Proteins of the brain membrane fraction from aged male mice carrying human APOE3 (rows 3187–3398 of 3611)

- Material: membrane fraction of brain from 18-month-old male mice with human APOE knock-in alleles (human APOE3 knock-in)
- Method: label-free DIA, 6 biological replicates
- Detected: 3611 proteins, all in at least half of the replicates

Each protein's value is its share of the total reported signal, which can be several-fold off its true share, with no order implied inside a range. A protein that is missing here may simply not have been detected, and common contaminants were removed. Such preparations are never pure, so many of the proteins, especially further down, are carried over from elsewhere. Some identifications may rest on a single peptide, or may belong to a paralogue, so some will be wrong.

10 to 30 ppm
Gene name	Description	Usual location
Aarsd1	Alanyl-tRNA editing protein Aarsd1	cytoplasm
Acaca	Acetyl-CoA carboxylase 1	cytoplasm and cytosol
Actl6b	Actin-like protein 6B	nucleus
Adcy3	Adenylate cyclase type 3	cell membrane and cell projection
Apoa1	Apolipoprotein A-I	secreted
Arpp19	cAMP-regulated phosphoprotein 19	cytoplasm
Atp8b5	Phospholipid-transporting ATPase FetA	cytoplasmic vesicle and secretory vesicle
Atrn	Attractin	cell membrane
Atxn2	Ataxin-2	cytoplasm
Bad	Bcl2-associated agonist of cell death	mitochondrion and cytoplasm
Ccdc93	Coiled-coil domain-containing protein 93	early endosome
Cetn2	Centrin-2	cytoplasm and cytoskeleton
Chmp7	Charged multivesicular body protein 7	cytoplasm and nucleus
Cnn3	Calponin-3	
Cnnm3	Metal transporter CNNM3	cell membrane
Cnot7	CCR4-NOT transcription complex subunit 7	nucleus and cytoplasm
Coa6	Cytochrome c oxidase assembly factor 6 homolog	mitochondrion
Coch	Cochlin	secreted and extracellular space
Col6a1	Collagen alpha-1(VI) chain	secreted and extracellular space
Ctif	CBP80/20-dependent translation initiation factor	cytoplasm and perinuclear region
Cygb	Cytoglobin	cytoplasm and nucleus
Dcun1d3	DCN1-like protein 3	cell membrane and cytoplasm
Dtymk	Thymidylate kinase	
Ecpas	Proteasome adapter and scaffold protein ECM29	endoplasmic reticulum and endosome
Eif3e	Eukaryotic translation initiation factor 3 subunit E	cytoplasm and nucleus
Elp2	Elongator complex protein 2	cytoplasm and nucleus
Epm2aip1	EPM2A-interacting protein 1	endoplasmic reticulum
FAM120A	Constitutive coactivator of PPAR-gamma-like protein 1	cytoplasm and cell membrane
Fga	Fibrinogen alpha chain	secreted
Fkbp15	FK506-binding protein 15	cytoplasm and cell projection
Fnta	Protein farnesyltransferase/geranylgeranyltransferase type-1 subunit alpha	
Gna12	Guanine nucleotide-binding protein subunit alpha-12	cell membrane and lateral cell membrane
Gng13	Guanine nucleotide-binding protein G(I)/G(S)/G(O) subunit gamma-13	cell membrane
Gpat4	Glycerol-3-phosphate acyltransferase 4	endoplasmic reticulum
Gstm7	Glutathione S-transferase Mu 7	cytoplasm
Guk1	Guanylate kinase	photoreceptor inner segment and cytoplasm
Higd1a	HIG1 domain family member 1A, mitochondrial	mitochondrion
Hmgb2	High mobility group protein B2	nucleus and chromosome
Igbp1	Immunoglobulin-binding protein 1	cytoplasm
Ipo4	Importin-4	cytoplasm and nucleus
Itgam	Integrin alpha-M	cell membrane and membrane raft
Kifbp	KIF-binding protein	cytoplasm and cytoskeleton
Lama1	Laminin subunit alpha-1	secreted and extracellular space
Lbr	Delta(14)-sterol reductase LBR	nucleus and cytoplasm
Lcp1	Plastin-2	cytoplasm and cytoskeleton
Lipe	Hormone-sensitive lipase	cell membrane and membrane
Lmbrd1	Lysosomal cobalamin transport escort protein LMBD1	endoplasmic reticulum and lysosome
Lrrfip2	Leucine-rich repeat flightless-interacting protein 2	
Lsm12	Protein LSM12	cytoplasm
Mesd	LRP chaperone MESD	endoplasmic reticulum
Mrpl38	Large ribosomal subunit protein mL38	mitochondrion
Mrps14	Small ribosomal subunit protein uS14m	mitochondrion
Mrps35	Small ribosomal subunit protein mS35	mitochondrion
Mycbp2	E3 ubiquitin-protein ligase MYCBP2	nucleus and cell projection
Nit2	Omega-amidase NIT2	cytoplasm
Nt5c3a	Cytosolic 5'-nucleotidase 3A	cytoplasm
Olfm3	Noelin-3	secreted and synapse
Ophn1	Oligophrenin-1	postsynapse and presynapse
Otud7b	OTU domain-containing protein 7B	cytoplasm and nucleus
P01864	Ig gamma-2A chain C region secreted form	secreted
Pals1	Protein PALS1	Golgi and cell membrane
Parp1	Poly [ADP-ribose] polymerase 1	chromosome and nucleus
Pds5b	Sister chromatid cohesion protein PDS5 homolog B	nucleus
Pdxdc1	Pyridoxal-dependent decarboxylase domain-containing protein 1	
Pisd	Phosphatidylserine decarboxylase proenzyme, mitochondrial	mitochondrion and cytoplasm
Pithd1	PITH domain-containing protein 1	cytoplasm
Pnn	Pinin	nucleus and cell junction
Pnp	Purine nucleoside phosphorylase	cytoplasm
Poldip2	Polymerase delta-interacting protein 2	mitochondrion and nucleus
Prelid3a	PRELI domain containing protein 3A	mitochondrion
Prelp	Prolargin	secreted and extracellular space
Prkab2	5'-AMP-activated protein kinase subunit beta-2	
Rgs8	Regulator of G-protein signaling 8	cell membrane and membrane
Rin1	Ras and Rab interactor 1	cytoplasm and membrane
Rnf214	RING finger protein 214	
Rnmt	mRNA cap guanine-N(7) methyltransferase	nucleus
Rpl39	Large ribosomal subunit protein eL39	cytoplasm
S1pr5	Sphingosine 1-phosphate receptor 5	cell membrane
Sap18	Histone deacetylase complex subunit SAP18	nucleus and cytoplasm
Sdc4	Syndecan-4	membrane and secreted
Sec11c	Signal peptidase complex catalytic subunit SEC11C	endoplasmic reticulum
Sema4b	Semaphorin-4B	membrane
Serpina3k	Serine protease inhibitor A3K	secreted
Sh2d3c	SH2 domain-containing protein 3C	cytoplasm and cell membrane
Slc33a1	Acetyl-coenzyme A transporter 1	endoplasmic reticulum
Slc8a3	Sodium/calcium exchanger 3	cell membrane and perikaryon
Slirp	SRA stem-loop-interacting RNA-binding protein, mitochondrial	mitochondrion and nucleus
Smarcd1	SWI/SNF-related matrix-associated actin-dependent regulator of chromatin subfamily D member 1	nucleus
Snx6	Sorting nexin-6	early endosome membrane and cytoplasmic vesicle
Srp54	Signal recognition particle subunit SRP54	nucleus and cytoplasm
Stom	Stomatin	cell membrane and cytoplasm
Stt3a	Dolichyl-diphosphooligosaccharide--protein glycosyltransferase subunit STT3A	endoplasmic reticulum
Sun2	SUN domain-containing protein 2	nucleus and endosome membrane
Tbc1d9b	TBC1 domain family member 9B	membrane
Tiam2	Rho guanine nucleotide exchange factor TIAM2	cytoplasm and cell projection
Timm9	Mitochondrial import inner membrane translocase subunit Tim9	mitochondrion
Tmem175	Endosomal/lysosomal proton channel TMEM175	endosome membrane and lysosome
Tmem19	Transmembrane protein 19	membrane
Tnpo1	Transportin-1	cytoplasm and nucleus
Tsnax	Translin-associated protein X	cytoplasm and perinuclear region
Tsr2	Pre-rRNA-processing protein TSR2 homolog	
Tubgcp2	Gamma-tubulin complex component 2	cytoplasm and cytoskeleton
Tubgcp3	Gamma-tubulin complex component 3	cytoplasm and cytoskeleton
Ubqln4	Ubiquilin-4	nucleus and cytoplasm
Ubtf	Nucleolar transcription factor 1	nucleus and nucleolus
Wwp1	NEDD4-like E3 ubiquitin-protein ligase WWP1	cytoplasm and cell membrane
Yif1b	Protein YIF1B	endoplasmic reticulum and Golgi
Yme1l1	ATP-dependent zinc metalloprotease YME1L1	mitochondrion

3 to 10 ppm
Symbol	Protein name	Usual location
Abca7	ATP-binding cassette sub-family A member 7	cell membrane and Golgi
Abcb4	Phosphatidylcholine translocator ABCB4	cell membrane and apical cell membrane
Akap10	A-kinase anchor protein 10, mitochondrial	mitochondrion and membrane
Ankfy1	Rabankyrin-5	cytoplasm and endosome membrane
Aspscr1	Tether containing UBX domain for GLUT4	endomembrane system and endoplasmic reticulum
Atg7	Ubiquitin-like modifier-activating enzyme ATG7	cytoplasm and preautophagosomal structure
Atxn2l	Ataxin-2-like protein	membrane and cytoplasm
Bag1	BAG family molecular chaperone regulator 1	nucleus and cytoplasm
Bckdk	Branched-chain alpha-ketoacid dehydrogenase kinase	mitochondrion
Bola1	BolA-like protein 1	mitochondrion
Brox	BRO1 domain-containing protein BROX	nucleus
Cdc42ep2	Cdc42 effector protein 2	endomembrane system and cytoplasm
Chd5	Chromodomain-helicase-DNA-binding protein 5	nucleus and chromosome
Chrm2	Muscarinic acetylcholine receptor M2	cell membrane and postsynaptic cell membrane
Cisd3	CDGSH iron-sulfur domain-containing protein 3, mitochondrial	mitochondrion
Clip3	CAP-Gly domain-containing linker protein 3	cell membrane and cytoplasm
Clvs2	Clavesin-2	Golgi and early endosome membrane
Coa7	Cytochrome c oxidase assembly factor 7	mitochondrion
Col5a2	Collagen alpha-2(V) chain	secreted and extracellular space
Cpsf1	Cleavage and polyadenylation specificity factor subunit 1	nucleus and nucleoplasm
Cstf3	Cleavage stimulation factor subunit 3	nucleus
Ctsl	Procathepsin L	lysosome and apical cell membrane
Dctn6	Dynactin subunit 6	cytoplasm and cytoskeleton
Degs1	Sphingolipid delta(4)-desaturase DES1	mitochondrion and endoplasmic reticulum
Diaph1	Protein diaphanous homolog 1	cell membrane and cell projection
Dnajb14	DnaJ homolog subfamily B member 14	endoplasmic reticulum and nucleus
Dpp9	Dipeptidyl peptidase 9	cytoplasm and cytosol
Drg1	Developmentally-regulated GTP-binding protein 1	nucleus and cytoplasm
Dtx3	Probable E3 ubiquitin-protein ligase DTX3	cytoplasm
Eif2a	Eukaryotic translation initiation factor 2A	
Eif3h	Eukaryotic translation initiation factor 3 subunit H	cytoplasm
F8a1	40-kDa huntingtin-associated protein	cytoplasm and nucleus
Fmo1	Flavin-containing monooxygenase 1	endoplasmic reticulum
Fmr1	Fragile X messenger ribonucleoprotein 1	cytoplasm and cytoplasmic ribonucleoprotein granule
Frmd4a	FERM domain-containing protein 4A	cytoplasm and cytoskeleton
G3bp1	Ras GTPase-activating protein-binding protein 1	cytoplasm and cytosol
Gramd1b	Protein Aster-B	endoplasmic reticulum and cell membrane
Grid2ip	Delphilin	postsynaptic cell membrane and cell projection
Grm8	Metabotropic glutamate receptor 8	cell membrane
Grsf1	G-rich sequence factor 1	mitochondrion
Hmgn5	High mobility group nucleosome-binding domain-containing protein 5	nucleus
Hspb1	Heat shock protein beta-1	cytoplasm and nucleus
Ikbkb	Inhibitor of nuclear factor kappa-B kinase subunit beta	cytoplasm and nucleus
Iqgap2	Ras GTPase-activating-like protein IQGAP2	
Jpt1	Jupiter microtubule associated homolog 1	nucleus and cytoplasm
Katnb1	Katanin p80 WD40 repeat-containing subunit B1	cytoplasm and cytoskeleton
Klhl22	Kelch-like protein 22	cytoplasm and cytosol
Lclat1	Lysocardiolipin acyltransferase 1	endoplasmic reticulum
Lrrc40	Leucine-rich repeat-containing protein 40	
Lrrc47	Leucine-rich repeat-containing protein 47	
Mars1	Methionine--tRNA ligase, cytoplasmic	cytoplasm and cytosol
Mcam	Cell surface glycoprotein MUC18	membrane
Mix23	Protein MIX23	
Mms19	MMS19 nucleotide excision repair protein homolog	nucleus and cytoplasm
Mrpl15	Large ribosomal subunit protein uL15m	mitochondrion
Mta1	Metastasis-associated protein MTA1	nucleus and cytoplasm
Mtss1	Protein MTSS 1	cytoplasm and cytoskeleton
Nav1	Neuron navigator 1	cytoplasm and cytoskeleton
Nup35	Nucleoporin NUP35	nucleus and nuclear pore complex
Nup85	Nuclear pore complex protein Nup85	nucleus and nuclear pore complex
P2rx7	P2X purinoceptor 7	cell membrane
Plekhh1	Pleckstrin homology domain-containing family H member 1	
Pon2	Serum paraoxonase/arylesterase 2	membrane
Ppp6c	Serine/threonine-protein phosphatase 6 catalytic subunit	mitochondrion and cytoplasm
Prpf3	U4/U6 small nuclear ribonucleoprotein Prp3	nucleus
Ptgr2	Prostaglandin reductase 2	cytoplasm
Ptprf	Receptor-type tyrosine-protein phosphatase F	membrane
Pxmp2	Peroxisomal membrane protein 2	peroxisome
Qrsl1	Glutamyl-tRNA(Gln) amidotransferase subunit A, mitochondrial	mitochondrion
Rab9a	Ras-related protein Rab-9A	cell membrane and endoplasmic reticulum
Ranbp6	Ran-binding protein 6	cytoplasm and nucleus
Rbm10	RNA-binding protein 10	nucleus
Rem2	GTP-binding protein REM 2	cell membrane
Reps2	RalBP1-associated Eps domain-containing protein 2	cytoplasm
Riox1	Ribosomal oxygenase 1	nucleus and nucleolus
Rnf170	E3 ubiquitin-protein ligase RNF170	endoplasmic reticulum
Rnpep	Aminopeptidase B	secreted
Sec61a1	Protein transport protein Sec61 subunit alpha isoform 1	endoplasmic reticulum
Selenom	Selenoprotein M	cytoplasm and perinuclear region
Setd7	Histone-lysine N-methyltransferase SETD7	nucleus and chromosome
Sf3b6	Splicing factor 3B subunit 6	nucleus
Slc39a12	Zinc transporter ZIP12	membrane
Slc39a7	Zinc transporter SLC39A7	endoplasmic reticulum and Golgi
Slc6a3	Sodium-dependent dopamine transporter	cell membrane and cell projection
Smarcd3	SWI/SNF-related matrix-associated actin-dependent regulator of chromatin subfamily D member 3	nucleus
Smpdl3b	Acid sphingomyelinase-like phosphodiesterase 3b	secreted and cell membrane
Sntb1	Beta-1-syntrophin	cell membrane and sarcolemma
Sorcs3	VPS10 domain-containing receptor SorCS3	cell membrane and synaptic cell membrane
Sphk2	Sphingosine kinase 2	lysosome and cytoplasm
Srp68	Signal recognition particle subunit SRP68	cytoplasm and nucleus
Stx17	Syntaxin-17	endoplasmic reticulum and smooth endoplasmic reticulum membrane
Stx18	Syntaxin-18	endoplasmic reticulum and Golgi
Stx5	Syntaxin-5	endoplasmic reticulum and Golgi
Surf1	Surfeit locus protein 1	mitochondrion
Thoc2	THO complex subunit 2	nucleus and cytoplasm
Tmem132e	Transmembrane protein 132E	membrane
Ttc9b	Tetratricopeptide repeat protein 9B	
Uap1l1	UDP-N-acetylhexosamine pyrophosphorylase-like protein 1	
Usp19	Ubiquitin carboxyl-terminal hydrolase 19	endoplasmic reticulum
Usp30	Ubiquitin carboxyl-terminal hydrolase 30	mitochondrion
Vtn	Vitronectin	secreted and extracellular space
Wdr5	WD repeat-containing protein 5	nucleus
Xpo7	Exportin-7	cytoplasm and nucleus
Zer1	Protein zer-1 homolog	